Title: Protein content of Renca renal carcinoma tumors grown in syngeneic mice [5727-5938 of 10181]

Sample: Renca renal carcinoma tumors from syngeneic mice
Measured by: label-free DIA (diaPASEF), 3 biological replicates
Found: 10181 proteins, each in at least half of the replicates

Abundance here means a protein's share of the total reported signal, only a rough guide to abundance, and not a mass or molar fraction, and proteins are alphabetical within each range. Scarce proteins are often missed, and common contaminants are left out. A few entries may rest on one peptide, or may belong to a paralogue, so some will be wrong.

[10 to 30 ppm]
gene	protein
Afg1l	AFG1-like ATPase
Alg6	Dolichyl pyrophosphate Man9GlcNAc2 alpha-1,3-glucosyltransferase
Arfrp1	ADP-ribosylation factor-related protein 1
Arhgap30	Rho GTPase-activating protein 30
Arih2	E3 ubiquitin-protein ligase ARIH2
Atg9a	Autophagy-related protein 9A
Bacc1	BPTF-associated chromatin complex component 1
Cbx8	Chromobox protein homolog 8
Ccdc88c	Protein Daple
Cetn1	Centrin-1
Ciao2b	Cytosolic iron-sulfur assembly component 2B
Cisd3	CDGSH iron-sulfur domain-containing protein 3, mitochondrial
Cyb561d2	Transmembrane reductase CYB561D2
Ddr1	Epithelial discoidin domain-containing receptor 1
Dhps	Deoxyhypusine synthase
Emilin2	EMILIN-2
Epha2	Ephrin type-A receptor 2
Ercc4	DNA repair endonuclease XPF
Eri3	ERI1 exoribonuclease 3
Fbxl20	F-box/LRR-repeat protein 20
Fnbp1l	Formin-binding protein 1-like
Fxyd5	FXYD domain-containing ion transport regulator 5
Gaa	Lysosomal alpha-glucosidase
Gpat4	Glycerol-3-phosphate acyltransferase 4
Hdhd5	Haloacid dehalogenase-like hydrolase domain-containing 5
Il16	Pro-interleukin-16
Il1rn	Interleukin-1 receptor antagonist protein
Ints12	Integrator complex subunit 12
Iqgap2	Ras GTPase-activating-like protein IQGAP2
Iqsec2	IQ motif and SEC7 domain-containing protein 2
Kat8	Histone acetyltransferase KAT8
Kdm5c	Lysine-specific demethylase 5C
Lclat1	Lysocardiolipin acyltransferase 1
Lrrc41	Leucine-rich repeat-containing protein 41
Ltbp3	Latent-transforming growth factor beta-binding protein 3
Maff	Transcription factor MafF
Mlh1	DNA mismatch repair protein Mlh1
Mphosph8	M-phase phosphoprotein 8
Mpp2	MAGUK p55 subfamily member 2
Mrpl51	Large ribosomal subunit protein mL51
Mst1	Hepatocyte growth factor-like protein
Msx1	Homeobox protein MSX-1
Mtg1	Mitochondrial ribosome-associated GTPase 1
Mto1	5-taurinomethyluridine-[tRNA] synthase subunit MTO1, mitochondrial
Myl9	Myosin regulatory light polypeptide 9
Nabp1	SOSS complex subunit B2
Ncam1	Neural cell adhesion molecule 1
Ncaph2	Condensin-2 complex subunit H2
Nedd9	Enhancer of filamentation 1
Nop9	Nucleolar protein 9
Pank2	Pantothenate kinase 2, mitochondrial
Parvg	Gamma-parvin
Pdgfc	Platelet-derived growth factor C
Plaat3	Phospholipase A and acyltransferase 3
Polr1e	DNA-directed RNA polymerase I subunit RPA49
Prkg1	cGMP-dependent protein kinase 1
Ptprg	Receptor-type tyrosine-protein phosphatase gamma
R3hcc1	R3H and coiled-coil domain-containing protein 1
Rbl1	Retinoblastoma-like protein 1
Rcc1l	RCC1-like G exchanging factor-like protein
Rtkn	Rhotekin
Scyl3	Protein-associating with the carboxyl-terminal domain of ezrin
Slc35d2	Nucleotide sugar transporter SLC35D2
Snip1	Smad nuclear-interacting protein 1
Srebf1	Sterol regulatory element-binding protein 1
Taf12	Transcription initiation factor TFIID subunit 12
Tcn2	Transcobalamin-2
Tlr3	Toll-like receptor 3
Tmem104	Transmembrane protein 104
Tmprss7	Transmembrane protease serine 7
Tox4	TOX high mobility group box family member 4
Tpmt	Thiopurine S-methyltransferase
Tspan9	Tetraspanin-9
Tssc4	U5 small nuclear ribonucleoprotein TSSC4
Ttk	Dual specificity protein kinase TTK
Tubgcp6	Gamma-tubulin complex component 6
Ubxn6	UBX domain-containing protein 6
Uhrf2	E3 ubiquitin-protein ligase UHRF2
Usf1	Upstream stimulatory factor 1
Usp48	Ubiquitin carboxyl-terminal hydrolase 48
Utp23	rRNA-processing protein UTP23 homolog
Wdr55	WD repeat-containing protein 55
Znf830	Zinc finger protein 830

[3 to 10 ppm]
gene	description
Acot11	Acyl-coenzyme A thioesterase 11
Aftph	Aftiphilin
Aida	Axin interactor, dorsalization-associated protein
Aldh1a3	Retinaldehyde dehydrogenase 3
Ankrd54	Ankyrin repeat domain-containing protein 54
Arhgap25	Rho GTPase-activating protein 25
Ark2n	Protein ARK2N
Atf7ip	Activating transcription factor 7-interacting protein 1
Atg2a	Autophagy-related protein 2 homolog A
Atrn	Attractin
Aven	Cell death regulator Aven
Axl	Tyrosine-protein kinase receptor UFO
Bhlhe41	Class E basic helix-loop-helix protein 41
Bltp2	Bridge-like lipid transfer protein family member 2
Bnip3l	BCL2/adenovirus E1B 19 kDa protein-interacting protein 3-like
Brd7	Bromodomain-containing protein 7
Brd8	Bromodomain-containing protein 8
Btk	Tyrosine-protein kinase BTK
C2cd5	C2 domain-containing protein 5
C9	Complement component C9
Camsap1	Calmodulin-regulated spectrin-associated protein 1
Carmil1	F-actin-uncapping protein LRRC16A
Carmil2	Capping protein, Arp2/3 and myosin-I linker protein 2
Ccdc91	Coiled-coil domain-containing protein 91
Ccny	Cyclin-Y
Cdv3	Protein CDV3
Cdyl2	Chromodomain Y-like protein 2
Cfap58	Cilia- and flagella-associated protein 58
Chchd1	Small ribosomal subunit protein mS37
Chd1	Chromodomain-helicase-DNA-binding protein 1
Chek1	Serine/threonine-protein kinase Chk1
Churc1	Protein Churchill
Clec12a	C-type lectin domain family 12 member A
Clec2i	C-type lectin domain family 2 member I
Cnot8	CCR4-NOT transcription complex subunit 8
Cutc	Copper homeostasis protein cutC homolog
Cyb5r4	Cytochrome b5 reductase 4
Dbn1	Drebrin
Ddb2	DNA damage-binding protein 2
Ddx28	Probable ATP-dependent RNA helicase DDX28
Dennd6a	Protein DENND6A
Dido1	Death-inducer obliterator 1
Dnajb2	DnaJ homolog subfamily B member 2
Dnase2	Deoxyribonuclease-2-alpha
Dok2	Docking protein 2
Dop1b	Protein DOP1B
Ep400	E1A-binding protein p400
Ephx2	Bifunctional epoxide hydrolase 2
Ern1	Serine/threonine-protein kinase/endoribonuclease IRE1
Ero1b	ERO1-like protein beta
Faim	Fas apoptotic inhibitory molecule 1
Fastkd5	FAST kinase domain-containing protein 5, mitochondrial
Fbxo45	F-box/SPRY domain-containing protein 1
Fer	Tyrosine-protein kinase Fer
Folr1	Folate receptor alpha
Fyco1	FYVE and coiled-coil domain-containing protein 1
Gba2	Non-lysosomal glucosylceramidase
Glipr1	Glioma pathogenesis-related protein 1
Gon7	EKC/KEOPS complex subunit GON7
Habp2	Factor VII-activating protease
Haus1	HAUS augmin-like complex subunit 1
Hunk	Hormonally up-regulated neu tumor-associated kinase
Hus1	Checkpoint protein HUS1
Hycc1	Hyccin
Isg20l2	Interferon-stimulated 20 kDa exonuclease-like 2
Kdm4a	Lysine-specific demethylase 4A
Kif20a	Kinesin-like protein KIF20A
Lemd3	Inner nuclear membrane protein Man1
Ly6a	Lymphocyte antigen 6A-2/6E-1
Map2k6	Dual specificity mitogen-activated protein kinase kinase 6
Med13l	Mediator of RNA polymerase II transcription subunit 13-like
Med18	Mediator of RNA polymerase II transcription subunit 18
Mgat5	Alpha-1,6-mannosylglycoprotein 6-beta-N-acetylglucosaminyltransferase A
Micall1	MICAL-like protein 1
Mmrn2	Multimerin-2
Mtfp1	Mitochondrial fission process protein 1
Mtmr14	Phosphatidylinositol-3,5-bisphosphate 3-phosphatase MTMR14
Mtnd4l	NADH-ubiquinone oxidoreductase chain 4L
Nadsyn1	Glutamine-dependent NAD(+) synthetase
Nepro	Nucleolus and neural progenitor protein
Nxt1	NTF2-related export protein 1
Osbpl2	Oxysterol-binding protein-related protein 2
P01675	Ig kappa chain V-VI region XRPC 44
Padi2	Protein-arginine deiminase type-2
Pdss2	All trans-polyprenyl-diphosphate synthase PDSS2
Pgm2l1	Glucose 1,6-bisphosphate synthase
Phf2	Lysine-specific demethylase PHF2
Phf8	Histone lysine demethylase PHF8
Prss12	Neurotrypsin
Ptpn13	Tyrosine-protein phosphatase non-receptor type 13
Ptpn21	Tyrosine-protein phosphatase non-receptor type 21
Ptpre	Receptor-type tyrosine-protein phosphatase epsilon
Pus7	Pseudouridylate synthase 7 homolog
Rab20	Ras-related protein Rab-20
Rabgap1l	Rab GTPase-activating protein 1-like
Rpf1	Ribosome production factor 1
Rpp14	Ribonuclease P protein subunit p14
Rpp21	Ribonuclease P protein subunit p21
Samd4a	Protein Smaug homolog 1
Sdhaf4	Succinate dehydrogenase assembly factor 4, mitochondrial
Senp3	Sentrin-specific protease 3
Setdb1	Histone-lysine N-methyltransferase SETDB1
Slc2a8	Solute carrier family 2, facilitated glucose transporter member 8
Slc37a2	Glucose-6-phosphate exchanger SLC37A2
Smarcad1	SWI/SNF-related matrix-associated actin-dependent regulator of chromatin subfamily A containing DEAD/H box 1
Sphk2	Sphingosine kinase 2
St3gal4	CMP-N-acetylneuraminate-beta-galactosamide-alpha-2,3-sialyltransferase 4
Syk	Tyrosine-protein kinase SYK
Taf5	Transcription initiation factor TFIID subunit 5
Tcp11l1	T-complex protein 11-like protein 1
Tfap2a	Transcription factor AP-2-alpha
Thnsl1	Threonine synthase-like 1
Tmem143	Transmembrane protein 143
Tmem144	Transmembrane protein 144
Tmem50a	Transmembrane protein 50A
Tmem87b	Transmembrane protein 87B
Tmem9	Proton-transporting V-type ATPase complex assembly regulator TMEM9
Trim21	E3 ubiquitin-protein ligase TRIM21
Ttc28	Tetratricopeptide repeat protein 28
Tut1	Speckle targeted PIP5K1A-regulated poly(A) polymerase
Ube2b	Ubiquitin-conjugating enzyme E2 B
Uqcc4	Ubiquinol-cytochrome c reductase complex assembly factor 4
Wrn	Bifunctional 3'-5' exonuclease/ATP-dependent helicase WRN
Zdhhc21	Palmitoyltransferase ZDHHC21
Zdhhc3	Palmitoyltransferase ZDHHC3
Zmat2	Zinc finger matrin-type protein 2
Znf462	Zinc finger protein 462
Znf865	Zinc finger protein 865
Zwint	Outer kinetochore KNL1 complex subunit ZWINT